## RIF1 (Replication timing regulatory factor 1) in Sus scrofa

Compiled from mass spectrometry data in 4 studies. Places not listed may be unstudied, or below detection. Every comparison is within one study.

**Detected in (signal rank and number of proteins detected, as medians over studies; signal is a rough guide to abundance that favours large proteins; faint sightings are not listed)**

granulosa cells — rank 1600 of 3700 (2 studies, 1500 to 1700)
pancreatic ductal organoids — rank 3800 of 8300 (1 study)
anterior pituitary cells — rank 4400 of 6400 (1 study)